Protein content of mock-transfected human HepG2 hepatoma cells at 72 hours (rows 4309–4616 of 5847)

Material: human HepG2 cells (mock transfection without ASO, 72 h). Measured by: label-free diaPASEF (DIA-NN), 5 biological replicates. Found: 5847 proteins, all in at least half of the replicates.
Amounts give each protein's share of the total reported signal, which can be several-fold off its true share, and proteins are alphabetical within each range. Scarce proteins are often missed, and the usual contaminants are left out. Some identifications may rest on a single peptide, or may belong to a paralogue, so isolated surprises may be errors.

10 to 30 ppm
ATP-binding cassette sub-family C member 4 (ABCC4); Actin-binding LIM protein 1 (ABLIM1); Active breakpoint cluster region-related protein (ABR); BRISC complex subunit Abraxas 2 (ABRAXAS2); Actin, aortic smooth muscle (ACTA2); Actin-related protein 10 (ACTR10); Adhesion G-protein coupled receptor G6 (ADGRG6); Protein argonaute-3 (AGO3); Protein argonaute-4 (AGO4); A-kinase anchor protein 12 (AKAP12).
AP-4 complex subunit sigma-1 (AP4S1); MICOS complex subunit MIC27 (APOOL); Brefeldin A-inhibited guanine nucleotide-exchange protein 1 (ARFGEF1); Rho GTPase-activating protein 12 (ARHGAP12); Rho GTPase-activating protein 5 (ARHGAP5); Rho guanine nucleotide exchange factor 16 (ARHGEF16); Rho guanine nucleotide exchange factor 7 (ARHGEF7); Armadillo repeat-containing protein 5 (ARMC5); Armadillo repeat-containing protein 8 (ARMC8); Arylsulfatase A (ARSA).
Ubiquitin-like modifier-activating enzyme ATG7 (ATG7); Ataxin-3 (ATXN3); Galactosylgalactosylxylosylprotein 3-beta-glucuronosyltransferase 3 (B3GAT3); N-acetyllactosaminide beta-1,3-N-acetylglucosaminyltransferase 2 (B3GNT2); BAG family molecular chaperone regulator 3 (BAG3); Breakpoint cluster region protein (BCR); BH3-interacting domain death agonist (BID); Dual E2 ubiquitin-conjugating enzyme/E3 ubiquitin-protein ligase BIRC6 (BIRC6); Biogenesis of lysosome-related organelles complex 1 subunit 2 (BLOC1S2); BLOC-1-related complex subunit 5 (BORCS5).
Breast cancer metastasis-suppressor 1-like protein (BRMS1L); Bromodomain and PHD finger-containing protein 3 (BRPF3); 18S rRNA (guanine-N(7))-methyltransferase (BUD23); Uncharacterized protein C1orf50 (C1orf50); Splicing factor C9orf78 (C9orf78); Splicing factor Cactin (CACTIN); Macrophage-capping protein (CAPG); E3 ubiquitin-protein ligase Hakai (CBLL1); Coiled-coil and C2 domain-containing protein 1A (CC2D1A); CCN family member 2 (CCN2).
Lymphocyte function-associated antigen 3 (CD58); Cell division cycle protein 20 homolog (CDC20); CCAAT/enhancer-binding protein alpha (CEBPA); Centrosomal protein of 170 kDa (CEP170); Carbohydrate sulfotransferase 14 (CHST14); Cytoskeleton-associated protein 2 (CKAP2); CLIP-associating protein 2 (CLASP2); CCR4-NOT transcription complex subunit 2 (CNOT2); Protein canopy homolog 4 (CNPY4); Catechol O-methyltransferase domain-containing protein 1 (COMTD1).
2-methoxy-6-polyprenyl-1,4-benzoquinol methylase, mitochondrial (COQ5); Coronin-2A (CORO2A); Carnitine O-palmitoyltransferase 1, liver isoform (CPT1A); Protein cereblon (CRBN); Protein disulfide isomerase CRELD2 (CRELD2); Beta/gamma crystallin domain-containing protein 1 (CRYBG1); Cytochrome P450 2S1 (CYP2S1); Disabled homolog 2-interacting protein (DAB2IP); Diacylglycerol lipase-beta (DAGLB); DDB1- and CUL4-associated factor 5 (DCAF5).
Dehydrogenase/reductase SDR family member 7B (DHRS7B); Disks large homolog 3 (DLG3); DNA (cytosine-5)-methyltransferase 3A (DNMT3A); Deoxynucleotidyltransferase terminal-interacting protein 1 (DNTTIP1); Dedicator of cytokinesis protein 1 (DOCK1); UDP-N-acetylglucosamine--dolichyl-phosphate N-acetylglucosaminephosphotransferase (DPAGT1); Kinetochore-associated protein DSN1 homolog (DSN1); Dystrobrevin beta (DTNB); tRNA-dihydrouridine(16/17) synthase [NAD(P)(+)]-like (DUS1L); RNA/RNP complex-1-interacting phosphatase (DUSP11).
Dual specificity tyrosine-phosphorylation-regulated kinase 1A (DYRK1A); Polycomb protein EED (EED); Protein EFR3 homolog A (EFR3A); Histone-lysine N-methyltransferase EHMT2 (EHMT2); Probable RNA-binding protein EIF1AD (EIF1AD); eIF-2-alpha kinase GCN2 (EIF2AK4); Very long chain fatty acid elongase 5 (ELOVL5); Echinoderm microtubule-associated protein-like 1 (EML1); Endonuclease domain-containing 1 protein (ENDOD1); Ectonucleoside triphosphate diphosphohydrolase 6 (ENTPD6).
Ephrin type-A receptor 8 (EPHA8); Ephrin type-B receptor 3 (EPHB3); Epsin-1 (EPN1); Epsin-2 (EPN2); General transcription and DNA repair factor IIH helicase subunit XPD (ERCC2); General transcription and DNA repair factor IIH helicase/translocase subunit XPB (ERCC3); DNA excision repair protein ERCC-8 (ERCC8); Electron transfer flavoprotein-ubiquinone oxidoreductase, mitochondrial (ETFDH); Exocyst complex component 6B (EXOC6B); Exostosin-like 2 (EXTL2).
Protein FAM118B (FAM118B); Protein FAM177A1 (FAM177A1); Uncharacterized protein FAM241A (FAM241A); Protein FAM83G (FAM83G); Protein FAM8A1 (FAM8A1); FAST kinase domain-containing protein 1, mitochondrial (FASTKD1); F-box only protein 7 (FBXO7); FHF complex subunit HOOK interacting protein 2A (FHIP2A); Acidic fibroblast growth factor intracellular-binding protein (FIBP); FAD synthase (FLAD1).
Forkhead box protein K2 (FOXK2); 40S small subunit processome assembly factor 1 (FSAF1); Growth/differentiation factor 15 (GDF15); Ribosome-releasing factor 2, mitochondrial (GFM2); ADP-ribosylation factor-binding protein GGA1 (GGA1); PDZ domain-containing protein GIPC3 (GIPC3); Alpha-galactosidase A (GLA); Ganglioside GM2 activator (GM2A); GMP reductase 1 (GMPR); Golgi phosphoprotein 3-like (GOLPH3L).
G patch domain-containing protein 1 (GPATCH1); Glycerol-3-phosphate dehydrogenase 1-like protein (GPD1L); Golgi pH regulator A (GPR89A); G-protein coupled receptor family C group 5 member C (GPRC5C); Glutathione peroxidase 7 (GPX7); GTP-binding protein 8 (GTPBP8); 2-hydroxyacyl-CoA lyase 1 (HACL1); Guanosine-3',5'-bis(diphosphate) 3'-pyrophosphohydrolase MESH1 (HDDC3); HEAT repeat-containing protein 5B (HEATR5B); Lymphoid-specific helicase (HELLS).
Helicase-like transcription factor (HLTF); Hyaluronan mediated motility receptor (HMMR); Histamine N-methyltransferase (HNMT); Heat shock factor protein 1 (HSF1); Immediate early response 3-interacting protein 1 (IER3IP1); Interferon-induced transmembrane protein 3 (IFITM3); Insulin-like growth factor 1 receptor (IGF1R); Insulin-like growth factor 2 (IGF2); NF-kappa-B essential modulator (IKBKG); Integrator complex subunit 9 (INTS9).
Iron-responsive element-binding protein 2 (IREB2); Iron-sulfur cluster assembly 1 homolog, mitochondrial (ISCA1); Inositol-trisphosphate 3-kinase A (ITPKA); Transcription factor Jun (JUN); Lysine-specific demethylase 5D (KDM5D); 3-ketodihydrosphingosine reductase (KDSR); Kinesin-like protein KIF22 (KIF22); Kinesin-like protein KIF2B (KIF2B); KIF-binding protein (KIFBP); Kelch domain-containing protein 2 (KLHDC2).
Inner nuclear membrane protein Man1 (LEMD3); Legumain (LGMN); Lethal(2) giant larvae protein homolog 1 (LLGL1); Leucine-rich repeat and WD repeat-containing protein 1 (LRWD1); E3 ubiquitin-protein ligase listerin (LTN1); Microtubule-associated protein 1B (MAP1B); Serine/threonine-protein kinase MARK2 (MARK2); Germinal-center associated nuclear protein (MCM3AP); Mediator of RNA polymerase II transcription subunit 15 (MED15); tRNA (guanine-N(7)-)-methyltransferase (METTL1).
Protein MIS12 homolog (MIS12); Adenylyltransferase and sulfurtransferase MOCS3 (MOCS3); Mortality factor 4-like protein 2 (MORF4L2); DNA mismatch repair protein Msh3 (MSH3); Mitochondrial peptide methionine sulfoxide reductase (MSRA); NADH-ubiquinone oxidoreductase chain 5 (MT-ND5); Mitochondrial amidoxime-reducing component 1 (MTARC1); Methionyl-tRNA formyltransferase, mitochondrial (MTFMT); Methionine synthase (MTR); Methionine synthase reductase (MTRR).
Mitotic-spindle organizing protein 1 (MZT1); Neuron navigator 2 (NAV2); Condensin-2 complex subunit G2 (NCAPG2); Natural cytotoxicity triggering receptor 3 ligand 1 (NCR3LG1); Kinetochore protein NDC80 homolog (NDC80); NADH dehydrogenase [ubiquinone] 1 beta subcomplex subunit 7 (NDUFB7); Nuclear factor 1 A-type (NFIA); NF-X1-type zinc finger protein NFXL1 (NFXL1); Non-homologous end-joining factor 1 (NHEJ1); NF-kappa-B-activating protein (NKAP).
Nucleolar MIF4G domain-containing protein 1 (NOM1); Nuclear receptor-binding factor 2 (NRBF2); E3 SUMO-protein ligase NSE2 (NSMCE2); 7-methylguanosine phosphate-specific 5'-nucleotidase (NT5C3B); NudC domain-containing protein 3 (NUDCD3); U8 snoRNA-decapping enzyme (NUDT16); Inositol polyphosphate 5-phosphatase OCRL (OCRL); Protein O-GlcNAcase (OGA); Origin recognition complex subunit 3 (ORC3); Oxysterol-binding protein-related protein 10 (OSBPL10).
Oxysterol-binding protein-related protein 8 (OSBPL8); Ubiquitin thioesterase otulin (OTULIN); Oxidoreductase NAD-binding domain-containing protein 1 (OXNAD1); Phosphofurin acidic cluster sorting protein 1 (PACS1); 4'-phosphopantetheine phosphatase (PANK4); Poly(ADP-ribose) glycohydrolase (PARG); Protein PAT1 homolog 1 (PATL1); mRNA (2'-O-methyladenosine-N(6)-)-methyltransferase (PCIF1); PDZ domain-containing protein 11 (PDZD11); Phosphatidylserine decarboxylase proenzyme, mitochondrial (PISD).
Plakophilin-4 (PKP4); Serine/threonine-protein kinase PLK1 (PLK1); Phospholipid phosphatase 3 (PLPP3); Protein PML (PML); DNA polymerase delta subunit 2 (POLD2); DNA-directed RNA polymerase III subunit RPC5 (POLR3E); Nuclear envelope pore membrane protein POM 121C (POM121C); Inositol hexakisphosphate and diphosphoinositol-pentakisphosphate kinase 2 (PPIP5K2); Protein phosphatase 1A (PPM1A); Protein phosphatase 3 catalytic subunit alpha (PPP3CA).
Prolyl endopeptidase-like (PREPL); Protein kinase C beta type (PRKCB); Presenilin-1 (PSEN1); PSME3-interacting protein (PSME3IP1); Proteasome assembly chaperone 3 (PSMG3); Prostaglandin reductase 3 (PTGR3); Peroxisomal membrane protein 2 (PXMP2); Paxillin (PXN); Ras-related protein Rab-12 (RAB12); Ras-related protein Rab-5B (RAB5B).
Ras-related protein Rab-6C (RAB6C); Rab9 effector protein with kelch motifs (RABEPK); RalA-binding protein 1 (RALBP1); Ral GTPase-activating protein subunit alpha-1 (RALGAPA1); Ran-binding protein 9 (RANBP9); Rap guanine nucleotide exchange factor 6 (RAPGEF6); Retinoblastoma-associated protein (RB1); RNA-binding protein 24 (RBM24); RNA-binding motif protein, X-linked 2 (RBMX2); Receptor expression-enhancing protein 3 (REEP3).
Receptor expression-enhancing protein 4 (REEP4); RalBP1-associated Eps domain-containing protein 1 (REPS1); Transforming protein RhoA (RHOA); E3 ubiquitin-protein transferase RMND5A (RMND5A); Ribonuclease H2 subunit C (RNASEH2C); E3 ubiquitin-protein ligase RNF113A (RNF113A); E3 ubiquitin-protein ligase RNF25 (RNF25); Small ribosomal subunit protein uS14 (RPS29); Pseudouridylate synthase RPUSD2 (RPUSD2); Protein SDA1 homolog (SDAD1).
Syndecan-2 (SDC2); Selenoprotein S (SELENOS); Serine incorporator 3 (SERINC3); Sideroflexin-2 (SFXN2); SAGA-associated factor 29 (SGF29); NAD-dependent protein deacetylase sirtuin-1 (SIRT1); Solute carrier family 38 member 10 (SLC38A10); Zinc transporter ZIP11 (SLC39A11); Zinc transporter SLC39A7 (SLC39A7); Sodium bicarbonate cotransporter 3 (SLC4A7).
Cationic amino acid transporter 2 (SLC7A2); SWI/SNF-related matrix-associated actin-dependent regulator of chromatin subfamily A-like protein 1 (SMARCAL1); Histone-lysine N-methyltransferase SMYD3 (SMYD3); Synaptosomal-associated protein 29 (SNAP29); Smad nuclear-interacting protein 1 (SNIP1); Sorting nexin-17 (SNX17); Sorting nexin-7 (SNX7); Spastin (SPAST); Cytospin-B (SPECC1); Spindlin-1 (SPIN1).
Serine palmitoyltransferase 2 (SPTLC2); Protein SPT2 homolog (SPTY2D1); SRSF protein kinase 2 (SRPK2); Signal transducer and activator of transcription 2 (STAT2); STING ER exit protein (STEEP1); Transcription elongation factor SPT4 (SUPT4H1); Nesprin-3 (SYNE3); Transforming acidic coiled-coil-containing protein 3 (TACC3); TAF6-like RNA polymerase II p300/CBP-associated factor-associated factor 65 kDa subunit 6L (TAF6L); Transcription initiation factor TFIID subunit 7 (TAF7).
Tax1-binding protein 3 (TAX1BP3); TBC1 domain family member 17 (TBC1D17); TBC1 domain family member 5 (TBC1D5); TBC1 domain family member 9B (TBC1D9B); Serine/threonine-protein kinase TBK1 (TBK1); Tudor domain-containing protein 7 (TDRD7); Thiamine-triphosphatase (THTPA); tRNA (guanine(6)-N(2))-methyltransferase THUMP3 (THUMPD3); Protein timeless homolog (TIMELESS); Transmembrane protein 128 (TMEM128).
Transmembrane protein 135 (TMEM135); Putative divalent cation/proton antiporter TMEM165 (TMEM165); Transmembrane protein 192 (TMEM192); Transmembrane protein 223 (TMEM223); Protein O-mannosyl-transferase TMTC3 (TMTC3); Transmembrane and ubiquitin-like domain-containing protein 1 (TMUB1); Torsin-1B (TOR1B); TOX high mobility group box family member 4 (TOX4); Targeting protein for Xklp2 (TPX2); Trafficking protein particle complex subunit 2-like protein (TRAPPC2L).
tRNA-splicing endonuclease subunit Sen34 (TSEN34); Tetratricopeptide repeat protein 19, mitochondrial (TTC19); Tubulin gamma-2 chain (TUBG2); Terminal uridylyltransferase 7 (TUT7); Thymidine phosphorylase (TYMP); Ubiquitin-conjugating enzyme E2 C (UBE2C); Ubiquitin conjugation factor E4 B (UBE4B); Ubiquilin-2 (UBQLN2); Protein unc-13 homolog D (UNC13D); Regulator of nonsense transcripts 2 (UPF2).
Ubiquitin carboxyl-terminal hydrolase 19 (USP19); Ubiquitin carboxyl-terminal hydrolase 47 (USP47); Protein VAC14 homolog (VAC14); Vacuolar protein sorting-associated protein 37A (VPS37A); Serine/threonine-protein kinase VRK2 (VRK2); Vesicle transport through interaction with t-SNAREs homolog 1A (VTI1A); WASH complex subunit 2A (WASHC2A); WD repeat and HMG-box DNA-binding protein 1 (WDHD1); DNA repair protein XRCC4 (XRCC4); 5'-3' exoribonuclease 1 (XRN1).
3'-5' RNA helicase YTHDC2 (YTHDC2); Zinc finger CCCH domain-containing protein 13 (ZC3H13); Zinc finger CCCH domain-containing protein 18 (ZC3H18); Zinc finger CCHC domain-containing protein 17 (ZCCHC17); Zinc finger protein 42 homolog (ZFP42); Zinc finger protein 318 (ZNF318); Zinc finger protein 512 (ZNF512); Zinc finger protein 830 (ZNF830).